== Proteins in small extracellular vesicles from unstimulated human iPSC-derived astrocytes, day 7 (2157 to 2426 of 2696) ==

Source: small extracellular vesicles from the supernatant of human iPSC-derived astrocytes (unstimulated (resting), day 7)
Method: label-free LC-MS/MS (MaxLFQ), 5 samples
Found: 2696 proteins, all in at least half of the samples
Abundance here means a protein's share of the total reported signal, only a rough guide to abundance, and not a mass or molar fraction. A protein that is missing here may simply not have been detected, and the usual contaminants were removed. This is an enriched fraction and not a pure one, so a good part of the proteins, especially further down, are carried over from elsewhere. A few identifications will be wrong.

Phenylalanine--tRNA ligase alpha subunit (FARSA) | 14 ppm, found in 4 of 5, known location: cytoplasm
2-hydroxyacyl-CoA lyase 1 (HACL1) | 14 ppm, known location: peroxisome
Serine/threonine-protein kinase 38 (STK38) | 14 ppm, found in 4 of 5, known location: nucleus and cytoplasm
Oxysterol-binding protein-related protein 3 (OSBPL3) | 14 ppm, known location: endoplasmic reticulum and cytoplasm
Large ribosomal subunit protein eL43 (RPL37A) | 14 ppm, found in 3 of 5, known location: cytoplasm
Nucleobindin-1 (NUCB1) | 14 ppm, found in 4 of 5, known location: Golgi and cytoplasm
Caspase-6 (CASP6) | 14 ppm, known location: cytoplasm and nucleus
Serine/arginine-rich splicing factor 1 (SRSF1) | 14 ppm, found in 4 of 5, known location: cytoplasm and nucleus
Serine incorporator 3 (SERINC3) | 14 ppm, found in 4 of 5, known location: cell membrane and Golgi
Tyrosine-protein kinase Fer (FER) | 14 ppm, known location: cytoplasm and cytoskeleton
Gamma-butyrobetaine dioxygenase (BBOX1) | 14 ppm, known location: cytoplasm
Multiple epidermal growth factor-like domains protein 9 (MEGF9) | 14 ppm, known location: membrane
Sperm-associated antigen 1 (SPAG1) | 14 ppm, found in 4 of 5, known location: cytoplasm and dynein axonemal particle
Mothers against decapentaplegic homolog 2 (SMAD2) | 14 ppm, known location: cytoplasm and nucleus
Translocon-associated protein subunit delta (SSR4) | 14 ppm, found in 4 of 5, known location: endoplasmic reticulum
Receptor-interacting serine/threonine-protein kinase 1 (RIPK1) | 14 ppm, found in 4 of 5, known location: cytoplasm and cell membrane
Ubiquitin-like-conjugating enzyme ATG3 (ATG3) | 14 ppm, known location: cytoplasm
Matrix remodeling-associated protein 8 (MXRA8) | 14 ppm, known location: cell membrane and cell junction
Trafficking protein particle complex subunit 3 (TRAPPC3) | 14 ppm, found in 4 of 5, known location: Golgi and endoplasmic reticulum
NAD-dependent protein deacetylase sirtuin-2 (SIRT2) | 14 ppm, known location: nucleus and cytoplasm
Ras GTPase-activating protein-binding protein 2 (G3BP2) | 14 ppm, known location: cytoplasm and stress granule
cAMP-dependent protein kinase catalytic subunit beta (PRKACB) | 14 ppm, found in 3 of 5, known location: cytoplasm and cell membrane
Probable E3 ubiquitin-protein ligase HERC4 (HERC4) | 14 ppm, found in 4 of 5, known location: cytoplasm and cytosol
4-hydroxyphenylpyruvate dioxygenase (HPD) | 14 ppm, found in 4 of 5, known location: cytoplasm and endoplasmic reticulum
Inositol polyphosphate 5-phosphatase OCRL (OCRL) | 14 ppm, known location: cytoplasmic vesicle and phagosome membrane
Tensin-1 (TNS1) | 14 ppm, found in 4 of 5, known location: cell surface and cell junction
Vacuolar protein sorting-associated protein 11 homolog (VPS11) | 14 ppm, known location: endosome and late endosome membrane
Carbohydrate sulfotransferase 14 (CHST14) | 14 ppm, found in 4 of 5, known location: Golgi
UBAP1-MVB12-associated (UMA)-domain containing protein 1 (UMAD1) | 14 ppm
Aminoacylase-1 (ACY1) | 14 ppm, found in 4 of 5, known location: cytoplasm
Palmitoyltransferase ZDHHC20 (ZDHHC20) | 13 ppm, found in 4 of 5, known location: Golgi and cell membrane
COP9 signalosome complex subunit 7a (COPS7A) | 13 ppm, found in 4 of 5, known location: cytoplasm and nucleus
SCY1-like protein 2 (SCYL2) | 13 ppm, found in 4 of 5, known location: cytoplasmic vesicle and clathrin-coated vesicle
2-hydroxyacyl-CoA lyase 2 (ILVBL) | 13 ppm, found in 4 of 5, known location: endoplasmic reticulum
Probable E3 ubiquitin-protein ligase HERC6 (HERC6) | 13 ppm, found in 3 of 5, known location: cytoplasm and cytosol
Zinc finger protein ZPR1 (ZPR1) | 13 ppm, known location: nucleus and nucleolus
ATP-binding cassette sub-family F member 2 (ABCF2) | 13 ppm
Dynamin-1 (DNM1) | 13 ppm, found in 4 of 5, known location: cell membrane and membrane
Sacsin (SACS) | 13 ppm, known location: cytoplasm
E3 ubiquitin-protein ligase TRIM47 (TRIM47) | 13 ppm, found in 3 of 5, known location: cytoplasm and nucleus
ADP-ribosylation factor-like protein 2-binding protein (ARL2BP) | 13 ppm, found in 4 of 5, known location: cytoplasm and mitochondrion
Protocadherin-19 (PCDH19) | 13 ppm, found in 4 of 5, known location: cell membrane
SPARC-related modular calcium-binding protein 2 (SMOC2) | 13 ppm, known location: secreted and extracellular space
Neuroligin-1 (NLGN1) | 13 ppm, known location: cell membrane and postsynaptic density
Cytosolic Fe-S cluster assembly factor NUBP2 (NUBP2) | 13 ppm, found in 3 of 5, known location: nucleus and cytoplasm
Phosphatidylinositol 3,4,5-trisphosphate 5-phosphatase 2 (INPPL1) | 13 ppm, known location: cytoplasm and cytosol
Small ribosomal subunit protein eS21 (RPS21) | 13 ppm, found in 4 of 5, known location: cytoplasm and cytosol
Phosphomannomutase 1 (PMM1) | 13 ppm, found in 4 of 5, known location: cytoplasm
Ketosamine-3-kinase (FN3KRP) | 13 ppm, found in 4 of 5
Poly(U)-binding-splicing factor PUF60 (PUF60) | 13 ppm, known location: nucleus
Tyrosine-protein phosphatase non-receptor type 12 (PTPN12) | 13 ppm, known location: cytoplasm and cell junction
Low-density lipoprotein receptor-related protein 2 (LRP2) | 13 ppm, found in 3 of 5, known location: apical cell membrane and endosome lumen
Aldehyde dehydrogenase family 3 member A2 (ALDH3A2) | 13 ppm, found in 4 of 5, known location: microsome membrane and endoplasmic reticulum
NPC intracellular cholesterol transporter 2 (NPC2) | 13 ppm, known location: secreted and endoplasmic reticulum
USP6 N-terminal-like protein (USP6NL) | 13 ppm, found in 4 of 5, known location: Golgi and cytoplasmic vesicle
L-aminoadipate-semialdehyde dehydrogenase-phosphopantetheinyl transferase (AASDHPPT) | 13 ppm, known location: cytoplasm and cytosol
Heterogeneous nuclear ribonucleoprotein M (HNRNPM) | 13 ppm, found in 3 of 5, known location: nucleus and nucleolus
Glutaredoxin-1 (GLRX) | 13 ppm, known location: cytoplasm
von Willebrand factor A domain-containing protein 1 (VWA1) | 13 ppm, found in 4 of 5, known location: secreted and extracellular space
Intraflagellar transport protein 27 homolog (IFT27) | 13 ppm, found in 4 of 5, known location: cell projection and cilium
Cyclin-dependent kinase 16 (CDK16) | 13 ppm, known location: cytoplasm and cytoplasmic vesicle
Golgi-specific brefeldin A-resistance guanine nucleotide exchange factor 1 (GBF1) | 13 ppm, known location: Golgi and endoplasmic reticulum
Mitochondrial import receptor subunit TOM34 (TOMM34) | 13 ppm, found in 4 of 5, known location: cytoplasm and mitochondrion
Grancalcin (GCA) | 13 ppm, found in 3 of 5, known location: cytoplasm and cytoplasmic granule membrane
Serine/threonine-protein kinase 4 (STK4) | 13 ppm, known location: cytoplasm and nucleus
Hepatoma-derived growth factor (HDGF) | 13 ppm, known location: nucleus and cytoplasm
Small ribosomal subunit protein eS28 (RPS28) | 13 ppm, found in 4 of 5, known location: cytoplasm and cytosol
Microtubule-associated protein 1A (MAP1A) | 13 ppm, known location: cytoplasm and cytoskeleton
Polypyrimidine tract-binding protein 1 (PTBP1) | 12 ppm, found in 4 of 5, known location: nucleus
Regulator of G-protein signaling 20 (RGS20) | 12 ppm, found in 3 of 5, known location: membrane and nucleus
Transmembrane protein 222 (TMEM222) | 12 ppm, found in 4 of 5, known location: membrane and cell projection
ATP-dependent RNA helicase A (DHX9) | 12 ppm, found in 4 of 5, known location: nucleus and nucleoplasm
Vacuolar protein-sorting-associated protein 25 (VPS25) | 12 ppm, known location: cytoplasm and endosome membrane
Ras GTPase-activating protein 4 (RASA4/RASA4B) | 12 ppm, found in 4 of 5, known location: cytoplasm and cytosol
Protocadherin-9 (PCDH9) | 12 ppm, found in 4 of 5, known location: cell membrane
Secretory carrier-associated membrane protein 2 (SCAMP2) | 12 ppm, found in 4 of 5, known location: Golgi and recycling endosome membrane
CCR4-NOT transcription complex subunit 9 (CNOT9) | 12 ppm, found in 3 of 5, known location: nucleus and cytoplasm
Kinesin-like protein KIF3B (KIF3B) | 12 ppm, known location: cytoplasm and cytoskeleton
Ankyrin repeat domain-containing protein 13D (ANKRD13D) | 12 ppm, found in 3 of 5, known location: cell membrane and late endosome
Polyadenylate-binding protein 4 (PABPC4) | 12 ppm, found in 3 of 5, known location: cytoplasm
Sarcospan (SSPN) | 12 ppm, known location: cell membrane and sarcolemma
Spliceosome RNA helicase DDX39B (DDX39B) | 12 ppm, found in 3 of 5, known location: nucleus and cytoplasm
Non-POU domain-containing octamer-binding protein (NONO) | 12 ppm, found in 4 of 5, known location: nucleus and nucleolus
Transmembrane protein 47 (TMEM47) | 12 ppm, found in 4 of 5, known location: membrane and cell junction
Lupus La protein (SSB) | 12 ppm, found in 4 of 5, known location: nucleus
Mitogen-activated protein kinase kinase kinase kinase 5 (MAP4K5) | 12 ppm, found in 4 of 5, known location: cytoplasm
Enhancer of rudimentary homolog (ERH) | 12 ppm, found in 3 of 5, known location: nucleus
Calcineurin B homologous protein 1 (CHP1) | 12 ppm, known location: nucleus and cytoplasm
RUN and FYVE domain-containing protein 1 (RUFY1) | 12 ppm, known location: early endosome membrane
Phosphoribosyl pyrophosphate synthase-associated protein 1 (PRPSAP1) | 12 ppm, found in 4 of 5
Protein NDNF (NDNF) | 12 ppm, found in 3 of 5, known location: secreted
Guanine nucleotide-binding protein G(I)/G(S)/G(O) subunit gamma-7 (GNG7) | 12 ppm, found in 3 of 5, known location: cell membrane
Inverted formin-2 (INF2) | 12 ppm, known location: cytoplasm and perinuclear region
Serine/threonine-protein phosphatase 6 regulatory subunit 3 (PPP6R3) | 12 ppm, found in 3 of 5, known location: cytoplasm and nucleus
Coiled-coil domain-containing protein 22 (CCDC22) | 12 ppm, known location: endosome and cytoplasm
Disabled homolog 2-interacting protein (DAB2IP) | 12 ppm, known location: cytoplasm and cell membrane
Thioredoxin-interacting protein (TXNIP) | 12 ppm, known location: cytoplasm and nucleus
Sec1 family domain-containing protein 1 (SCFD1) | 12 ppm, found in 4 of 5, known location: cytoplasm and endoplasmic reticulum
Vesicle-associated membrane protein-associated protein B/C (VAPB) | 12 ppm, found in 3 of 5, known location: endoplasmic reticulum
Quinone oxidoreductase-like protein 1 (CRYZL1) | 12 ppm, found in 4 of 5, known location: early endosome
ADP-ribosylation factor-like protein 2 (ARL2) | 12 ppm, found in 4 of 5, known location: mitochondrion and cytoplasm
Protein transport protein Sec16A (SEC16A) | 12 ppm, found in 3 of 5, known location: endoplasmic reticulum and Golgi
CCR4-NOT transcription complex subunit 1 (CNOT1) | 12 ppm, found in 4 of 5, known location: cytoplasm and p-body
Nuclear pore complex protein Nup93 (NUP93) | 12 ppm, known location: nucleus and nuclear pore complex
TBC1 domain family member 13 (TBC1D13) | 12 ppm, known location: membrane and cytoplasm
Aldehyde dehydrogenase family 16 member A1 (ALDH16A1) | 12 ppm, found in 3 of 5
Tomoregulin-1 (TMEFF1) | 12 ppm, known location: cell membrane
Armadillo-like helical domain-containing protein 3 (ARMH3) | 12 ppm, known location: Golgi and cytoplasm
3-phosphoinositide-dependent protein kinase 1 (PDPK1) | 12 ppm, known location: cytoplasm and nucleus
Claudin-12 (CLDN12) | 12 ppm, found in 3 of 5, known location: cell junction and tight junction
RNA 3'-terminal phosphate cyclase (RTCA) | 11 ppm, known location: nucleus and nucleoplasm
Oncostatin-M-specific receptor subunit beta (OSMR) | 11 ppm, known location: membrane
N-alpha-acetyltransferase 50 (NAA50) | 11 ppm, known location: cytoplasm and nucleus
Acidic fibroblast growth factor intracellular-binding protein (FIBP) | 11 ppm, known location: nucleus and endomembrane system
Leucine carboxyl methyltransferase 1 (LCMT1) | 11 ppm, found in 4 of 5
Rho guanine nucleotide exchange factor 40 (ARHGEF40) | 11 ppm, known location: cytoplasm
Kinesin-associated protein 3 (KIFAP3) | 11 ppm
Delta(3,5)-Delta(2,4)-dienoyl-CoA isomerase, mitochondrial (ECH1) | 11 ppm, known location: mitochondrion and peroxisome
E3 ubiquitin-protein ligase MARCHF1 (MARCHF1) | 11 ppm, known location: Golgi and lysosome
Ras-related GTP-binding protein A (RRAGA/RRAGB) | 11 ppm, known location: cytoplasm and nucleus
Isochorismatase domain-containing protein 1 (ISOC1) | 11 ppm, found in 4 of 5
Carboxy-terminal domain RNA polymerase II polypeptide A small phosphatase 1 (CTDSP1) | 11 ppm, found in 4 of 5, known location: nucleus
Zinc finger CCCH domain-containing protein 15 (ZC3H15) | 11 ppm, found in 4 of 5, known location: cytoplasm and nucleus
Serine/threonine-protein kinase WNK1 (WNK1) | 11 ppm, found in 4 of 5, known location: cytoplasm and nucleus
Proteasome subunit beta type-9 (PSMB9) | 11 ppm, found in 3 of 5, known location: cytoplasm and nucleus
MAP kinase-activated protein kinase 2 (MAPKAPK2) | 11 ppm, found in 4 of 5, known location: cytoplasm and nucleus
Transcription intermediary factor 1-beta (TRIM28) | 11 ppm, found in 3 of 5, known location: nucleus
UDP-glucuronic acid decarboxylase 1 (UXS1) | 11 ppm, found in 4 of 5, known location: Golgi
Leucine-rich repeat flightless-interacting protein 1 (LRRFIP1) | 11 ppm, found in 4 of 5, known location: nucleus and cytoplasm
SHC-transforming protein 1 (SHC1) | 11 ppm, found in 4 of 5, known location: cytoplasm and cell junction
Myotubularin (MTM1) | 11 ppm, found in 4 of 5, known location: cytoplasm and cell membrane
Guanylate kinase (GUK1) | 11 ppm, found in 4 of 5, known location: photoreceptor inner segment and cytoplasm
GMP synthase [glutamine-hydrolyzing] (GMPS) | 11 ppm, known location: cytoplasm and cytosol
E3 ubiquitin-protein ligase DTX3L (DTX3L) | 11 ppm, known location: cytoplasm and nucleus
Sedoheptulokinase (SHPK) | 11 ppm, known location: cytoplasm
Thyroid receptor-interacting protein 6 (TRIP6) | 11 ppm, found in 3 of 5, known location: cytoplasm and cytoskeleton
Beta-galactosidase (GLB1) | 11 ppm, known location: lysosome and cytoplasm
Signal recognition particle receptor subunit beta (SRPRB) | 11 ppm, found in 4 of 5, known location: endoplasmic reticulum
Heterogeneous nuclear ribonucleoprotein F (HNRNPF) | 11 ppm, found in 3 of 5, known location: nucleus and nucleoplasm
PALM2-AKAP2 fusion protein (PALM2AKAP2) | 11 ppm, known location: apical cell membrane
ABC-type organic anion transporter ABCA8 (ABCA8) | 11 ppm, found in 4 of 5, known location: cell membrane and basolateral cell membrane
Serine/threonine-protein phosphatase 6 catalytic subunit (PPP6C) | 11 ppm, found in 3 of 5, known location: mitochondrion and cytoplasm
Coiled-coil domain-containing protein 93 (CCDC93) | 11 ppm, found in 4 of 5, known location: early endosome
Vacuolar protein sorting-associated protein 18 homolog (VPS18) | 11 ppm, known location: late endosome membrane and lysosome
Protein kinase C iota type (PRKCI) | 11 ppm, found in 4 of 5, known location: cytoplasm and membrane
Ephrin type-A receptor 5 (EPHA5) | 11 ppm, known location: cell membrane and cell projection
ADAMTS-like protein 1 (ADAMTSL1) | 11 ppm, known location: secreted and extracellular space
Podocalyxin-like protein 2 (PODXL2) | 11 ppm, found in 3 of 5, known location: membrane
Metalloreductase STEAP3 (STEAP3) | 11 ppm, found in 3 of 5, known location: endosome membrane
Rab GTPase-binding effector protein 1 (RABEP1) | 11 ppm, known location: cytoplasm and early endosome
Chromobox protein homolog 3 (CBX3) | 11 ppm, found in 3 of 5, known location: nucleus
F-box/LRR-repeat protein 20 (FBXL20) | 11 ppm, known location: cytoplasm
Transportin-3 (TNPO3) | 11 ppm, found in 4 of 5, known location: nucleus and cytoplasm
Geranylgeranyl transferase type-2 subunit beta (RABGGTB) | 11 ppm
Tubulin gamma-1 chain (TUBG1/TUBG2) | 11 ppm, found in 3 of 5, known location: cytoplasm and cytoskeleton
Paladin (PALD1) | 11 ppm, found in 3 of 5, known location: cytoplasm and cytosol
Protein lin-7 homolog B (LIN7B) | 10 ppm, found in 4 of 5, known location: cell membrane and basolateral cell membrane
Gephyrin (GPHN) | 10 ppm, found in 4 of 5, known location: postsynaptic cell membrane and cell membrane
Tight junction protein 2 (TJP2) | 10 ppm, known location: cell junction and adherens junction
Sodium/calcium exchanger 3 (SLC8A3) | 10 ppm, known location: cell membrane and perikaryon
Ribulose-phosphate 3-epimerase (RPE) | 10 ppm
Periostin (POSTN) | 10 ppm, found in 4 of 5, known location: Golgi and secreted
CYFIP-related Rac1 interactor A (CYRIA) | 10 ppm, found in 4 of 5, known location: membrane
COMM domain-containing protein 9 (COMMD9) | 10 ppm, found in 4 of 5, known location: nucleus and cytoplasmic vesicle
StAR-related lipid transfer protein 3 (STARD3) | 10 ppm, found in 4 of 5, known location: late endosome membrane
Peroxisomal carnitine O-octanoyltransferase (CROT) | 10 ppm, found in 4 of 5, known location: peroxisome
UL16-binding protein 3 (ULBP3) | 10 ppm, known location: cell membrane
Myosin phosphatase Rho-interacting protein (MPRIP) | 10 ppm, found in 4 of 5, known location: cytoplasm and cytoskeleton
2-iminobutanoate/2-iminopropanoate deaminase (RIDA) | 10 ppm, found in 4 of 5, known location: cytoplasm and nucleus
Lysosomal Pro-X carboxypeptidase (PRCP) | 10 ppm, known location: lysosome
Serine hydrolase RBBP9 (RBBP9) | 10 ppm, found in 3 of 5
Partitioning defective 3 homolog (PARD3) | 10 ppm, known location: cytoplasm and endomembrane system
Heterogeneous nuclear ribonucleoprotein H3 (HNRNPH3) | 10 ppm, known location: nucleus
Dyslexia-associated protein KIAA0319-like protein (KIAA0319L) | 10 ppm, known location: cytoplasmic granule membrane and Golgi
Scavenger receptor class F member 2 (SCARF2) | 10 ppm, known location: membrane
Tyrosine-protein kinase receptor UFO (AXL) | 10 ppm, found in 3 of 5, known location: cell membrane
Transmembrane emp24 domain-containing protein 4 (TMED4) | 10 ppm, found in 4 of 5, known location: endoplasmic reticulum
E3 ubiquitin-protein ligase ARIH1 (ARIH1) | 10 ppm, found in 4 of 5, known location: cytoplasm and nucleus
Scavenger receptor class B member 1 (SCARB1) | 10 ppm, found in 4 of 5, known location: cell membrane and membrane
Oxygen-dependent coproporphyrinogen-III oxidase, mitochondrial (CPOX) | 10 ppm, found in 4 of 5, known location: mitochondrion
Triokinase/FMN cyclase (TKFC) | 10 ppm
Phosphatidylinositol-3,5-bisphosphate 3-phosphatase MTMR6 (MTMR6) | 10 ppm, found in 4 of 5, known location: cytoplasm and endoplasmic reticulum
Ubiquitin carboxyl-terminal hydrolase 8 (USP8) | 10 ppm, known location: cytoplasm and nucleus
Translation initiation factor eIF2B subunit gamma (EIF2B3) | 9.9 ppm, found in 4 of 5, known location: cytoplasm and cytosol
Apoptosis-inducing factor 1, mitochondrial (AIFM1) | 9.9 ppm, known location: mitochondrion and cytoplasm
Amphiphysin (AMPH) | 9.9 ppm, found in 3 of 5, known location: cytoplasmic vesicle and secretory vesicle
Vesicle transport through interaction with t-SNAREs homolog 1B (VTI1B) | 9.9 ppm, known location: early endosome membrane and late endosome membrane
Cysteine protease ATG4B (ATG4B) | 9.8 ppm, found in 3 of 5, known location: cytoplasm and cytosol
Paralemmin-3 (PALM3) | 9.8 ppm, found in 3 of 5, known location: cytoplasm and cell membrane
Echinoderm microtubule-associated protein-like 1 (EML1) | 9.8 ppm, found in 4 of 5, known location: cytoplasm and perinuclear region
Cystatin-C (CST3) | 9.7 ppm, found in 3 of 5, known location: secreted
Semaphorin-6A (SEMA6A) | 9.7 ppm, known location: cell membrane
Calcium-transporting ATPase type 2C member 1 (ATP2C1) | 9.6 ppm, found in 4 of 5, known location: Golgi
4-aminobutyrate aminotransferase, mitochondrial (ABAT) | 9.6 ppm, found in 3 of 5, known location: mitochondrion
Amidophosphoribosyltransferase (PPAT) | 9.6 ppm, found in 4 of 5
Golgi membrane protein 1 (GOLM1) | 9.6 ppm, found in 4 of 5, known location: Golgi
Guanine nucleotide-binding protein G(I)/G(S)/G(O) subunit gamma-11 (GNG11/GNGT1) | 9.6 ppm, known location: cell membrane
Leucine-rich repeat-containing protein 4C (LRRC4C) | 9.6 ppm, found in 4 of 5, known location: postsynaptic cell membrane
PAT complex subunit CCDC47 (CCDC47) | 9.6 ppm, known location: endoplasmic reticulum and rough endoplasmic reticulum membrane
COP9 signalosome complex subunit 7b (COPS7B) | 9.5 ppm, found in 4 of 5, known location: cytoplasm and nucleus
Neurofilament light polypeptide (NEFL) | 9.5 ppm, known location: cell projection and axon
ARF GTPase-activating protein GIT2 (GIT2) | 9.5 ppm
Cholinesterase (BCHE) | 9.4 ppm, found in 4 of 5, known location: secreted
Interleukin-6 receptor subunit beta (IL6ST) | 9.4 ppm, known location: cell membrane and secreted
Coiled-coil domain-containing protein 25 (CCDC25) | 9.4 ppm, known location: cell membrane and endomembrane system
Basal cell adhesion molecule (BCAM) | 9.3 ppm, found in 3 of 5, known location: cell membrane
Large neutral amino acids transporter small subunit 4 (SLC43A2) | 9.3 ppm, known location: cell membrane and basolateral cell membrane
Ubiquitin carboxyl-terminal hydrolase 24 (USP24) | 9.3 ppm, found in 4 of 5
Peptidyl-prolyl cis-trans isomerase H (PPIH) | 9.3 ppm, found in 4 of 5, known location: nucleus and cytoplasm
Electron transfer flavoprotein subunit alpha, mitochondrial (ETFA) | 9.3 ppm, known location: mitochondrion
Protein Wnt-5b (WNT5B) | 9.2 ppm, found in 4 of 5, known location: secreted and extracellular space
Peroxiredoxin-4 (PRDX4) | 9.2 ppm, known location: cytoplasm and endoplasmic reticulum
Adenosylhomocysteinase 3 (AHCYL2) | 9.1 ppm, found in 4 of 5, known location: cytoplasm and microsome
Protein FAM114A2 (FAM114A2) | 9.1 ppm, found in 4 of 5
RAC-beta serine/threonine-protein kinase (AKT2) | 9.1 ppm, known location: cytoplasm and nucleus
Extended synaptotagmin-2 (ESYT2) | 9.1 ppm, found in 4 of 5, known location: cell membrane and endoplasmic reticulum
Alpha-taxilin (TXLNA) | 9.1 ppm
Vacuolar protein sorting-associated protein 37A (VPS37A) | 9.1 ppm, found in 3 of 5, known location: late endosome membrane and nucleus
Homogentisate 1,2-dioxygenase (HGD) | 9.1 ppm, found in 3 of 5
Pro-neuregulin-1, membrane-bound isoform (NRG1) | 9 ppm, found in 4 of 5, known location: cell membrane and secreted
Deoxyuridine 5'-triphosphate nucleotidohydrolase, mitochondrial (DUT) | 9 ppm, found in 3 of 5, known location: nucleus and mitochondrion
Serine/threonine-protein kinase A-Raf (ARAF) | 9 ppm, found in 4 of 5
Prolyl 4-hydroxylase subunit alpha-1 (P4HA1) | 9 ppm, found in 3 of 5, known location: endoplasmic reticulum
DnaJ homolog subfamily B member 6 (DNAJB6) | 9 ppm, found in 3 of 5, known location: cytoplasm and perinuclear region
Myosin regulatory light polypeptide 9 (MYL9) | 8.9 ppm, found in 3 of 5, known location: cytoplasm and cytoskeleton
Protocadherin beta-2 (PCDHB2) | 8.9 ppm, found in 3 of 5, known location: cell membrane
Ubiquilin-2 (UBQLN2) | 8.9 ppm, found in 3 of 5, known location: cytoplasm and nucleus
2',5'-phosphodiesterase 12 (PDE12) | 8.9 ppm, found in 4 of 5, known location: mitochondrion
Glia-derived nexin (SERPINE2) | 8.9 ppm, known location: secreted and extracellular space
Choline/ethanolamine transporter FLVCR1 (FLVCR1) | 8.9 ppm, found in 3 of 5, known location: cell membrane and mitochondrion
Ubiquitin carboxyl-terminal hydrolase MINDY-2 (MINDY2) | 8.9 ppm, found in 4 of 5
WD repeat-containing protein 82 (WDR82) | 8.9 ppm, found in 4 of 5, known location: nucleus and chromosome
Vacuolar protein sorting-associated protein 33B (VPS33B) | 8.9 ppm, found in 4 of 5, known location: late endosome membrane and lysosome
Sphingosine-1-phosphate lyase 1 (SGPL1) | 8.8 ppm, found in 4 of 5, known location: endoplasmic reticulum
Casein kinase I isoform epsilon (CSNK1E/CSNK1D) | 8.8 ppm, found in 4 of 5, known location: cytoplasm and nucleus
Urokinase plasminogen activator surface receptor (PLAUR) | 8.8 ppm, found in 3 of 5, known location: cell membrane and cell projection
Putative protein-lysine deacylase ABHD14B (ABHD14B) | 8.8 ppm, found in 4 of 5, known location: cytoplasm and nucleus
WD repeat and FYVE domain-containing protein 2 (WDFY2) | 8.7 ppm, found in 4 of 5, known location: endosome and early endosome
Myotubularin-related protein 13 (SBF2) | 8.7 ppm, known location: cytoplasm and perinuclear region
Secernin-3 (SCRN3) | 8.6 ppm, found in 4 of 5
Catechol O-methyltransferase (COMT) | 8.6 ppm, found in 3 of 5, known location: cytoplasm and cell membrane
Neurabin-2 (PPP1R9B) | 8.6 ppm, known location: cytoplasm and cytoskeleton
DNA repair nuclease/redox regulator APEX1 (APEX1) | 8.5 ppm, found in 3 of 5, known location: nucleus and nucleolus
Serine/threonine-protein phosphatase 2A 56 kDa regulatory subunit gamma isoform (PPP2R5C) | 8.5 ppm, found in 4 of 5, known location: nucleus and chromosome
Prostaglandin E synthase 2 (PTGES2) | 8.5 ppm, found in 4 of 5, known location: Golgi and cytoplasm
Voltage-dependent L-type calcium channel subunit beta-2 (CACNB2) | 8.5 ppm, known location: cell membrane and sarcolemma
Amyloid beta precursor protein binding family B member 1 (APBB1) | 8.5 ppm, known location: cell membrane and cytoplasm
Ras-related protein Rab-36 (RAB36) | 8.5 ppm, found in 4 of 5, known location: Golgi
TGF-beta receptor type-1 (TGFBR1) | 8.4 ppm, found in 3 of 5, known location: cell membrane and cell junction
Non-selective voltage-gated ion channel VDAC3 (VDAC3) | 8.4 ppm, found in 3 of 5, known location: mitochondrion and membrane
Cytohesin-2 (CYTH2) | 8.4 ppm, found in 4 of 5, known location: cell membrane and cytoplasm
Amphoterin-induced protein 2 (AMIGO2) | 8.4 ppm, found in 3 of 5, known location: cell membrane and nucleus
Cyclin-dependent kinase 17 (CDK17) | 8.4 ppm, found in 4 of 5
Transforming growth factor-beta-induced protein ig-h3 (TGFBI) | 8.4 ppm, found in 4 of 5, known location: secreted and extracellular space
Structural maintenance of chromosomes protein 2 (SMC2) | 8.4 ppm, found in 3 of 5, known location: nucleus and cytoplasm
Pyrroline-5-carboxylate reductase 3 (PYCR3) | 8.4 ppm, found in 3 of 5, known location: cytoplasm
Alpha-globin transcription factor CP2 (TFCP2) | 8.4 ppm, found in 4 of 5, known location: nucleus
Dedicator of cytokinesis protein 9 (DOCK9) | 8.3 ppm, found in 4 of 5, known location: endomembrane system
FK506-binding protein 15 (FKBP15) | 8.3 ppm, known location: cytoplasm and cell projection
Heparan sulfate glucosamine 3-O-sulfotransferase 3B1 (HS3ST3B1/HS3ST3A1) | 8.3 ppm, known location: Golgi
Protein YIPF2 (YIPF2) | 8.2 ppm, found in 3 of 5, known location: Golgi and late endosome membrane
Serine/threonine-protein kinase TAO2 (TAOK2) | 8.2 ppm, found in 4 of 5, known location: cytoplasmic vesicle membrane and cytoplasm
Activin receptor type-1 (ACVR1) | 8.2 ppm, found in 3 of 5, known location: membrane
Protein phosphatase 1 regulatory subunit 21 (PPP1R21) | 8.2 ppm, known location: early endosome
Ciliary neurotrophic factor receptor subunit alpha (CNTFR) | 8.2 ppm, found in 3 of 5, known location: cell membrane
Proton-activated chloride channel (PACC1) | 8.2 ppm, found in 4 of 5, known location: cell membrane
VPS35 endosomal protein-sorting factor-like (VPS35L) | 8.2 ppm, known location: membrane and endosome
Septin-6 (SEPTIN6) | 8.2 ppm, found in 3 of 5, known location: cytoplasm and cytoskeleton
Guanine nucleotide-binding protein G(I)/G(S)/G(O) subunit gamma-3 (GNG3) | 8.1 ppm, found in 4 of 5, known location: cell membrane
Splicing factor 3B subunit 3 (SF3B3) | 8.1 ppm, found in 4 of 5, known location: nucleus